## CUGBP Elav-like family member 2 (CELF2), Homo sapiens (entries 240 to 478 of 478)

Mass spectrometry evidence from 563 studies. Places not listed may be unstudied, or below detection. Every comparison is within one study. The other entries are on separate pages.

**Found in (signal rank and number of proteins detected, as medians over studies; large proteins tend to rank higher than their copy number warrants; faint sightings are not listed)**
  rectal cancer | no. 2200 of 4000 (1 study)
  induced pluripotent stem cells | no. 3100 of 7900 (10 studies, middle half 2500 to 3300)
  D283 Med cells | no. 3500 of 9600 (1 study)
  retinal pigment epithelium | no. 3000 of 7100 (1 study)
  left atrium | no. 2600 of 5300 (1 study)
  iPSC-derived neuronal cells | no. 3200 of 7600 (1 study)
  stem cell-derived cerebral organoids | no. 2700 of 5600 (1 study)
  H9 embryonic stem cells | no. 2500 of 4600 (1 study)
  Flp-In T-REx 293 cells | no. 3300 of 8300 (1 study)
  sonicate fluid | no. 1900 of 2700 (1 study)
  EA.hy926 cells | no. 3200 of 7900 (2 studies, 2300 to 4200)
  skeletal muscle myotubes | no. 2100 of 3300 (1 study)
  NCI-H1650 cells | no. 2100 of 3300 (1 study)
  craniopharyngioma | no. 2200 of 3600 (1 study)
  colorectal adenoma | no. 2700 of 5200 (2 studies, 2400 to 3000)
  iPSC-derived astrocytes | no. 3100 of 6800 (4 studies, 1600 to 4000)
  occipital cortex | no. 2400 of 3800 (1 study)
  melanoma | no. 3300 of 7300 (3 studies, 2300 to 3500)
  synovial membrane | no. 3200 of 7000 (1 study)
  iPSC-derived neural cells | no. 3500 of 8300 (1 study)
  thoracic aorta | no. 3200 of 6800 (1 study)
  HFFF-TERT fibroblasts (Homo sapiens with Human betaherpesvirus 5) | no. 3400 of 7800 (1 study)
  dermal fibroblasts | no. 3300 of 7100 (2 studies, 3200 to 3300)
  left ventricle | no. 2800 of 5000 (3 studies, 2600 to 3100)
  skin | no. 2800 of 5000 (4 studies, 2300 to 3100)
  K029A cells | no. 3200 of 6600 (1 study)
  HEK293 Flp-In cells | no. 3600 of 8400 (1 study)
  midbrain organoids | no. 2600 of 4400 (2 studies, 1000 to 4200)
  COR-L24 cells | no. 3700 of 8500 (1 study)
  Merkel cell carcinoma xenograft tumor (Homo sapiens with Mus musculus) | no. 4100 of 11000 (1 study)
  THP-1 macrophages (Homo sapiens with Vaccinia virus) | no. 3400 of 7200 (1 study)
  LGG275 astrocytoma cells | no. 2900 of 5300 (1 study)
  Panc-1 cells | no. 3300 of 6600 (2 studies, 2000 to 4500)
  cardiac endothelial cells | no. 3700 of 8400 (1 study)
  interventricular septum | no. 3000 of 5400 (1 study)
  aortic valve | no. 2500 of 3800 (1 study)
  iPSC-derived retinal pigment epithelium | no. 3600 of 7600 (1 study)
  KM12C cells | no. 3400 of 6800 (1 study)
  glioma stem cells | no. 3800 of 8500 (2 studies, 2800 to 4800)
  OCI-Ly1 cells | no. 3700 of 7900 (1 study)
  hepatic stellate cells | no. 3300 of 6400 (1 study)
  NBL-S cells | no. 2600 of 3900 (1 study)
  head and neck squamous cell carcinoma tumor | no. 4000 of 9200 (1 study)
  T-REx-293 cells | no. 3500 of 7100 (2 studies, 2200 to 4800)
  transplanted colon organoids | no. 2900 of 4700 (1 study)
  cardiac fibroblasts | no. 2600 of 3900 (1 study)
  HUVEC | no. 3900 of 8500 (3 studies, 2100 to 5300)
  liver | no. 2900 of 4700 (3 studies, 2500 to 3300)
  skin fibroblasts | no. 3200 of 5700 (3 studies, 2300 to 3500)
  fibroblasts (Homo sapiens with Human betaherpesvirus 5) | no. 3500 of 6900 (1 study)
  AGS cells | no. 3100 of 5300 (3 studies, 2700 to 4600)
  WM239A cells | no. 3700 of 7200 (1 study)
  anterior lens capsule | no. 3200 of 5500 (1 study)
  oral squamous cell carcinoma | no. 3000 of 4600 (1 study)
  DKFZ-BT66 cells | no. 3300 of 5700 (1 study)
  colon | no. 3000 of 4600 (4 studies, 2200 to 3000)
  brain endothelial cells | no. 4100 of 8500 (1 study)
  lymphoma cell lines | no. 4200 of 9100 (1 study)
  embryoid bodies | no. 3800 of 7200 (1 study)
  trophectoderm-like cells | no. 4200 of 8600 (1 study)
  HAP1 cells | no. 3900 of 7400 (6 studies, 2000 to 4200)
  HFFF-TERT fibroblasts (Homo sapiens with human cytomegalovirus) | no. 3800 of 7300 (1 study)
  liver endothelial cells | no. 4100 of 8400 (1 study)
  myocardium | no. 3500 of 6000 (1 study)
  patient-derived tumoroids | no. 3700 of 6600 (1 study)
  2-cell embryo | no. 3600 of 6100 (1 study)
  KCNR cells | no. 4300 of 8700 (1 study)
  high-grade glioma | no. 3100 of 4600 (1 study)
  breast | no. 3900 of 7300 (1 study)
  liver metastasis | no. 3900 of 7000 (1 study)
  HUVEC-CS cells | no. 3600 of 5900 (1 study)
  U2OS cells | no. 4100 of 7600 (2 studies, 4000 to 4100)
  cultured adipocytes | no. 3600 of 6000 (1 study)
  LPS141 cells | no. 4300 of 8200 (1 study)
  umbilical vein endothelial cells | no. 3600 of 5900 (3 studies, 2300 to 4500)
  cultured cancer cells | no. 4300 of 8300 (1 study)
  HFFF2 cells | no. 3900 of 6700 (1 study)
  MDA-MB-231 cells | no. 3700 of 6000 (6 studies, 1100 to 5900)
  fibroblasts | no. 4100 of 7300 (3 studies, 3800 to 4700)
  KYSE-270 cells | no. 4400 of 8300 (1 study)
  ovarian tumor | no. 4100 of 7300 (3 studies, 2100 to 4900)
  synovial fibroblasts | no. 3800 of 6000 (1 study)
  MCF-7 cells | no. 3600 of 5400 (3 studies, 1800 to 4800)
  aortic endothelial cells | no. 4600 of 8600 (1 study)
  Huh7 cells | no. 5100 of 10000 (2 studies, 2900 to 7300)
  fibroblasts (Homo sapiens with human cytomegalovirus) | no. 4100 of 6600 (1 study)
  Hs 578T cells | no. 3700 of 5500 (1 study)
  intestinal epithelial cell monolayers | no. 3800 of 5500 (1 study)
  iPSC-derived endothelial cells | no. 4200 of 6700 (1 study)
  lentoid bodies | no. 4800 of 8700 (1 study)
  TIG-3 cells | no. 4300 of 6700 (1 study)
  renal proximal tubular epithelial cells | no. 4500 of 7500 (1 study)
  EGI-1 cells | no. 4000 of 5800 (1 study)
  DLD-1 cells | no. 4400 of 6800 (2 studies, 3200 to 5600)
  jejunal mucosa | no. 4300 of 6400 (1 study)
  renal proximal tubular epithelial cells (Homo sapiens with BK polyomavirus) | no. 4700 of 7500 (1 study)
  fibroblasts (Homo sapiens with Murine respirovirus) | no. 4600 of 7300 (1 study)
  LS180 cells | no. 5700 of 11000 (1 study)
  HCT116 cells | no. 5800 of 11000 (1 study)
  urothelial cells | no. 4800 of 7500 (1 study)
  KM12SM cells | no. 4600 of 6700 (1 study)
  foreskin fibroblasts | no. 4900 of 7200 (1 study)
  IMR-90 cells | no. 5000 of 7500 (1 study)
  urothelial cells (Homo sapiens with BK polyomavirus) | no. 5100 of 7500 (1 study)
  SW1463 cells | no. 6000 of 8600 (1 study)

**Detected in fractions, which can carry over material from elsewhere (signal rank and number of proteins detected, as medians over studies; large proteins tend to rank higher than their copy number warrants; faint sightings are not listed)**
  cerebral cortex, sarkosyl-insoluble fraction | no. 210 of 1800 (1 study)
  KBM-7 cells, chromatin | no. 370 of 3200 (1 study)
  KU812 cells, RNA-binding proteome | no. 270 of 1400 (1 study)
  HEK293F cells, nucleus | no. 550 of 5100 (1 study)
  rhabdomyosarcoma cells, membranes | no. 530 of 4500 (1 study)
  P493-6 cells, membranes | no. 420 of 2700 (1 study)
  fetal cortex cerebroids, soluble ECM fraction | no. 440 of 2800 (1 study)
  MDS-L cells, nucleus | no. 490 of 2400 (1 study)
  brain, sarkosyl-insoluble fraction | no. 500 of 2500 (1 study)
  BLaER1 cells, chromatin | no. 700 of 4800 (1 study)
  primary NK cells, extracellular vesicles | no. 470 of 1700 (1 study)
  angular gyrus, sarkosyl-insoluble fraction | no. 1200 of 7500 (1 study)
  SU-DHL-5 cells, chromatin | no. 940 of 3400 (1 study)
  cerebral cortex, microvessels | no. 1700 of 6100 (1 study)

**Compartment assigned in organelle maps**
  nucleus | NCI-H2009 cells, Flp-In 293 cells, SGBS adipocytes

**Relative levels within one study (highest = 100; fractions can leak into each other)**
  haematopoietic and lymphoid cancer cell lines 100, skin cancer cell lines 30, endometrium cancer cell lines 30, lung cancer cell lines 27, down to central nervous system cancer cell lines 18
  HCC1569 cells 100, HCC1937 cells 11, BT-549 cells 11, HCC1954 cells 9, down to LCC2 cells 8
  HCC1143 cells 100, SUM149PT cells 92, CAL-51 cells 58, HCC38 cells 27, down to MCF7 cells 15
  HCC1599 cells 100, MDA-MB-231 cells 98, SUM185PE cells 71, HCC1937 cells 48, down to MDA-MB-453 cells 32
  Kupffer cells 100, hepatic stellate cells 27
  ME-1 cells 100, MV4-11 cells 94, KG-1a cells 84, HEL92.1.7 cells 82, down to UT-7 cells 37
  SK-MEL-1 cells 100, SH-4 cells 33, SK-MEL-3 cells 17, G-361 cells 15, down to A375 cells 2
  COG-LL-317 cells 100, CCRF-CEM cells 53, COG-LL-332h cells 35, PEER cells 29, down to MN-60 cells 3
  COR-L24 cells 100, KYSE-270 cells 56
  induced pluripotent stem cells 100, HUVEC 81, iPSC-derived endothelial cells 16
  pelvis 100, vertebra 86, skull 44
  SNU-182 cells 100, HuH-6 cells 97, HLE cells 14, PH5CH hepatocytes 12, down to HepG2 cells 4
  A431 cells 100, Jurkat cells 86, SK-MEL-2 cells 70, K562 cells 47, down to LPS141 cells 14
  SNU-182 cells 100, Huh-6 cells 98, HLE cells 14, PH5CH-LTm cells 14, down to PH5CM-LTb1 cells 2
  GIN8 cells 100, astrocytes 71, GIN31 cells 63, GIN28 cells 38
  fractions of neural stem cells: nucleus 100, whole 35, cytosol 26

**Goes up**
  Crohn's disease affected area vs control, in ascending colon biopsies from pediatric patients: 3.6-fold (n=32)
  24 h after induction vs uninduced, both DMSO vehicle, in chromatin fraction of human BLaER1 cells: 1.6-fold (n=3)
  day 25 vs day 0 of differentiation, in human cerebral organoids derived from stem cells: 1.3-fold (n=4)
  day 43 vs day 0 of differentiation, in human cerebral organoids derived from stem cells: 1.3-fold (n=4)
  day 70 vs day 0 of differentiation, in human cerebral organoids derived from stem cells: 1.4-fold (n=4)
  cortical organoids (IDMA medium) vs undifferentiated iPSCs, in 10-week cortical organoids differentiated from human induced pluripotent stem cells vs human induced pluripotent stem cells (UCLiOO017-A-1 line): quantified only in IDMA organoid (n=3)
  cortical organoids (BrainPhys medium) vs undifferentiated iPSCs, in 10-week cortical organoids differentiated from human induced pluripotent stem cells vs human induced pluripotent stem cells (UCLiOO017-A-1 line): quantified only in BrainPhys organoid (n=3)
  90 days of differentiation vs undifferentiated stem cells, in human neocortex-derived neuroepithelial stem cell cultures: 1.9-fold (n=3)
  rosiglitazone vs solvent control, in adipocytes differentiated in culture from stromal vascular fraction cells of human subcutaneous adipose tissue: 1.6-fold (n=7)
  doxycycline-induced EWSR1-ERG knockdown vs untreated, in human EW-3 Ewing sarcoma cells with doxycycline-inducible EWSR1-ERG shRNA: 1.7-fold (n=3)
  MRPS27 knockout vs wild type, in human HEK293 cells: 2.7-fold (n=4)
  replicative senescent vs proliferative cells, in human IMR90 lung fibroblasts: 2.6-fold (n=4)
  replicative senescence vs proliferative cells, in human IMR90 lung fibroblasts: 1.8-fold (n=4)
  replicative senescence vs proliferative, both treated with 8 uM Bortezomib for 4 h, in human IMR90 lung fibroblasts: 1.9-fold (n=4)
  Ngn2-induced neurons (18 days) vs hiPSCs, in human hiPSC-derived Ngn2-induced neurons vs human hiPSCs: 1.9-fold (n=2)
  day 2 vs day 0 of neuronal differentiation, in H9 human embryonic stem cells differentiating into induced neurons by NGN2 induction: 1.7-fold (n=2)
  day 4 vs day 0 of neuronal differentiation, in H9 human embryonic stem cells differentiating into induced neurons by NGN2 induction: 2.2-fold (n=2)
  day 6 vs day 0 of neuronal differentiation, in H9 human embryonic stem cells differentiating into induced neurons by NGN2 induction: 1.6-fold (n=2)
  day 8 vs day 0 of neuronal differentiation, in H9 human embryonic stem cells differentiating into induced neurons by NGN2 induction: 1.5-fold (n=2)
  day 7 of neuronal induction vs undifferentiated iPSCs, in human iPSC-derived cells carrying doxycycline-inducible NGN2, cultured feeder-free: 1.8-fold (n=3)
  day 14 of neuronal induction vs undifferentiated iPSCs, in human iPSC-derived cells carrying doxycycline-inducible NGN2, cultured feeder-free: 1.6-fold (n=3)
  Crohn's disease vs healthy control, in intestinal biopsies (ileum or colon) from newly diagnosed, treatment-naive patients and healthy controls: 1.7-fold (n=67)
  day 3 of neuronal differentiation vs undifferentiated iPSCs, in human KOLF2.1J iPSCs differentiated into neurons in culture: 1.6-fold (n=5)
  day 4 of differentiation vs day 0 iPSCs, in human Ff-I01 iPSCs differentiated into hepatocyte-like cells in 2D culture: 3-fold (n=2)
  day 7 of differentiation vs day 0 iPSCs, in human Ff-I01 iPSCs differentiated into hepatocyte-like cells in 2D culture: 4.2-fold (n=3)
  day 9 of differentiation vs day 0 iPSCs, in human Ff-I01 iPSCs differentiated into hepatocyte-like cells in 2D culture: 2.5-fold (n=3)
  day 11 of differentiation vs day 0 iPSCs, in human Ff-I01 iPSCs differentiated into hepatocyte-like cells in 2D culture: 1.4-fold (n=3)
  PMA vs untreated, in SNORD127-inactivated cells, in human K562 cells with SNORD127 gene inactivated: 1.6-fold (n=3)
  PMA vs untreated, in SNORD98-inactivated cells, in human K562 cells with SNORD98 gene inactivated: 1.5-fold (n=4)
  PMA vs untreated, in SNORD91A-inactivated cells, in human K562 cells with SNORD91A gene inactivated: 1.6-fold (n=4)
  day 34 vs day 22 of differentiation, in kidney organoids differentiated from human induced pluripotent stem cells: 1.6-fold (n=3)
  lymphocyte-rich hepatocellular carcinoma vs adjacent normal tissue, in formalin-fixed paraffin-embedded liver tissue from patients with hepatocellular carcinoma: 1.6-fold (n=13)
  autoimmune hepatitis vs metabolic dysfunction-associated steatotic liver disease, in liver tissue of adults: 1.5-fold (n=15)
  DOT1L inhibitor plus EZH2 inhibitor vs DMSO, in human OCI-Ly8 diffuse large B cell lymphoma cells: 1.9-fold (n=4)
  periprosthetic joint infection vs non-infectious arthroplasty failure, in sonicate fluid from arthroplasty components removed at revision surgery from people: 2.7-fold (n=24)
  TNF plus cycloheximide (24 h) vs before treatment, in culture supernatant of human THP-1 cells: 3.3-fold (n=4)
  temozolomide for 21 days vs untreated, in human U251 glioblastoma cells under continuous temozolomide treatment: 1.7-fold (n=5)
  TNF plus Smac mimetic plus IDN-6556 (3 h) vs untreated, in culture supernatant of human U937 cells: 2.5-fold (n=4)
  TNF plus Smac mimetic plus IDN-6556 (7 h) vs untreated, in culture supernatant of human U937 cells: 3.2-fold (n=4)
  reconditioning with whole blood vs decellularized, in tissue-engineered human veins: 1.4-fold (n=15)
  aging vs control, in human WI-38 fibroblast cells: 1.4-fold

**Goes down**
  EBV infection (2 days) vs uninfected, in primary B cells isolated from human peripheral blood and cultured: 1.4-fold (n=3)
  EBV infection (4 days) vs uninfected, in primary B cells isolated from human peripheral blood and cultured: 1.3-fold (n=3)
  EBV infection (7 days) vs uninfected, in primary B cells isolated from human peripheral blood and cultured: 1.3-fold (n=3)
  EBV infection (14 days) vs uninfected, in primary B cells isolated from human peripheral blood and cultured: 1.3-fold (n=3)
  prototypic OROV BeAn infection vs mock, in brain organoids derived from human induced pluripotent stem cells: 3.3-fold (n=3)
  novel reassortant OROV infection vs mock, in brain organoids derived from human induced pluripotent stem cells: 2.6-fold (n=3)
  96 h after BCR stimulation vs before stimulation, in primary chronic lymphocytic leukemia B cells from peripheral blood of patients, cultured ex vivo: 1.7-fold (n=6)
  differentiated cells vs stem cells, in differentiated epithelial cells of human colon organoids grown in vitro vs stem cells of human colon organoids grown in vitro: 1.8-fold (n=3)
  invasive carcinoma vs FOXJ1-negative epithelium, in laser-microdissected epithelial cells from human fallopian tube lesions and high-grade serous carcinoma: 1.5-fold (n=6)
  gefitinib-resistant HCC827/GR vs parental HCC827, in human HCC827 lung adenocarcinoma cells: quantified only in HCC827 parental (n=3)
  hypoxia (1% O2, 1 week) vs normoxia (21% O2), in human HEK293 wild-type cells: 1.8-fold (n=3)
  Inflachromene (5 days) vs untreated, in proliferative early-passage human IMR90 lung fibroblasts: 1.6-fold (n=3)
  hydrogen peroxide (2 h, lysed 24 h later) vs untreated, in proliferative early-passage human IMR90 lung fibroblasts: 1.6-fold (n=3)
  iPSC-derived endothelial cells (day 21) vs undifferentiated iPSCs, in human iPSC-derived endothelial cells vs human induced pluripotent stem cells: 5.9-fold (n=3)
  day 17 of differentiation vs day 0, in human induced pluripotent stem cells differentiated into keratinocytes in culture: 3.8-fold (n=5)
  chronic BRAF-inhibitor resistant vs parental, both DMSO-treated, in human K029A melanoma cells: 17-fold (n=3)
  LIN28A overexpression vs empty vector, in human K562 cells stably transduced with a lentiviral vector: 1.4-fold (n=3)
  RUNX1 depletion vs control, in RNA-crosslinked protein interphase (OOPS) from human KU812 cells: 2-fold (n=3)
  lung tumor vs normal tumor-adjacent tissue, in lung tissue of non-small cell lung cancer patients: 1.6-fold (n=25)
  M1 macrophages vs monocytes, in monocyte-derived myeloid cells from healthy human blood donors vs monocytes from healthy human blood donors: 2.4-fold (n=3)
  doxycycline-induced CDS2 knockout vs DMSO vehicle, in human MP41 uveal melanoma cells expressing Cas9 with a doxycycline-inducible CDS2 sgRNA: 1.3-fold (n=3)
  CAF-induced MDSC vs immature dendritic cells, in monocyte-derived myeloid cells from healthy human blood donors: 1.8-fold (n=3)
  day 59 duct-like organoids vs day 13 pancreatic progenitors, in pancreatic cells differentiated in vitro from human embryonic stem cell line HUES8: 2.1-fold (n=3)
  10 µM TBBPA vs DMSO (4 days), in in vitro differentiated human SGBS adipocytes: 1.5-fold (n=4)
  rosiglitazone vs DMSO (8 days), in in vitro differentiated human SGBS adipocytes: 1.6-fold (n=3)
  10 µM TBBPA vs DMSO (8 days), in in vitro differentiated human SGBS adipocytes: 3-fold (n=4)
  10 µM TBBPS vs DMSO (8 days), in in vitro differentiated human SGBS adipocytes: 1.6-fold (n=4)
  10 µM TCBPA vs DMSO (8 days), in in vitro differentiated human SGBS adipocytes: 2.1-fold (n=4)
  hypoxia vs normoxia, both at pH 7.4, in human SW1222 colorectal cancer cells: 1.5-fold (n=3)
  SW620 vs SW480 cells, in human SW620 colorectal adenocarcinoma cells vs human SW480 colorectal adenocarcinoma cells: 1.5-fold (n=3)

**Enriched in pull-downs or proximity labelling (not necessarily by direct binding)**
  AMANZI G RNA pull-down vs sense control RNA pull-down, in RNA pull-downs from nuclear extract of human cultured cells: quantified only in AMANZI G (n=3)
  RNA1.2 sense probe vs antisense probe, in lncRNA RAP-MS pull-downs from human foreskin fibroblasts lytically infected with HCMV Toledo: quantified only in RNA1.2 sense (n=2)
  RNA4.9 sense probe vs antisense probe, in lncRNA RAP-MS pull-downs from human foreskin fibroblasts lytically infected with HCMV Toledo: quantified only in RNA4.9 sense (n=2)
  Pt1 RNA bait pull-down vs scrambled RNA bait pull-down, in RNA bait pull-downs on oligo(dT) beads from human HEK293T cell lysate: 7.4-fold (n=3)
  wild-type FUS-eGFP pull-down vs untargeted control pull-down, in anti-GFP pull-downs from human iPSC-derived neurons: quantified only in FUS WT (n=3)
  P525L FUS-eGFP pull-down vs untargeted control pull-down, in anti-GFP pull-downs from human iPSC-derived neurons: quantified only in FUS P525L (n=3)
  1 µM XO44 probe vs no probe (DMSO only), in XO44 probe pull-downs from human MV4-11 cells: 2.7-fold (n=2)
  TMEM9B-AS1 RNA pull-down vs negative control RNA pull-down, in RNA pull-downs from differentiated primary human skeletal muscle myotubes: quantified only in TMEM9B-AS1 RNA (n=3)
  Ac4GalNAz-labelled pull-down vs vehicle (DMSO) pull-down, in streptavidin pull-downs of newly synthesized extracellular matrix proteins from human NCI-H358 lung carcinoma cell tumoroids: 2.9-fold (n=4)
  UV crosslinked vs non-crosslinked, in RNA-binding protein eRIC pull-downs from cultured human osteoblasts: 3.5-fold (n=2)

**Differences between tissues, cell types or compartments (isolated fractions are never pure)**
  primary adipocytes vs stromal vascular fraction, in Homo sapiens: 2.2-fold higher (n=7)
  nucleus vs cytosol, resting cells, in Homo sapiens CD4+ T cells: 3.7-fold higher (n=3)
  cortical plate vs ventricular zone, in microdissected layers of human developing neocortex: 3.3-fold higher (n=4, technical repeats)
  foreskin fibroblasts vs H9 embryonic stem cells, in Homo sapiens: 1.4-fold lower (n=3)
  nuclear vs cytoplasmic fraction, mock-infected, in Homo sapiens foreskin fibroblasts: 3.9-fold higher (n=3)
  nuclear fraction vs cytoplasmic fraction, in Homo sapiens HEK293F cells: 6.3-fold higher (n=4)
  hepatic stellate cells vs hepatocytes, in Homo sapiens: quantified only in Stellate cells (n=3)
  HT-29 cells vs iPSCs, in Homo sapiens: 9-fold lower (n=3)
  hiPS cells vs HEK293 cells, both carrying inducible KRAB-dCas9, in Homo sapiens: 6.2-fold higher (n=3)
  neurites vs somata, wild-type ZNF804A, in Homo sapiens iPSC-derived cortical neurons: 2.5-fold lower (n=5)
  CD44-negative GLAST-negative oligodendrocyte-like cells vs CD44-positive GLAST-positive astrocyte-like cells, in sorted cells of the IDH1-mutant astrocytoma-derived line LGG275 after growth factor withdrawal: 1.9-fold higher (n=3)
  low-density vs normal-density neutrophils, both from G-CSF-treated donors, in Homo sapiens: 3.2-fold higher (n=6)
  nucleus vs whole cell input, in human neural stem cells: 2.9-fold higher (n=4)
  nucleus vs cytosol, in human neural stem cells: 3.8-fold higher (n=4)
  hSYN1::dTomato+ neurons vs SOX2::EGFP+ progenitors at day 40, in Homo sapiens: 1.7-fold higher (n=3)
  hSYN1::dTomato+ neurons vs SOX2::EGFP+ progenitors at day 60, in Homo sapiens: 1.7-fold higher (n=3)
  hSYN1::dTomato+ neurons vs SOX2::EGFP+ progenitors at day 90, in Homo sapiens: 1.5-fold higher (n=3)
  hSYN1::dTomato+ neurons vs SOX2::EGFP+ progenitors at day 120, in Homo sapiens: 1.4-fold higher (n=3)
  RKO cells vs iPSCs, in Homo sapiens: 33-fold lower (n=3)
  skull vs pelvis, in Homo sapiens: 2.2-fold lower (n=15)
  skull vs vertebra, in Homo sapiens: 2-fold lower (n=15)

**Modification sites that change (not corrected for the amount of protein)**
  K141 acetylation (O95319): HDAC3 knockout with catalytically inactive HDAC3 vs wild type, in human HAP1 cells: 1.9-fold higher (n=3)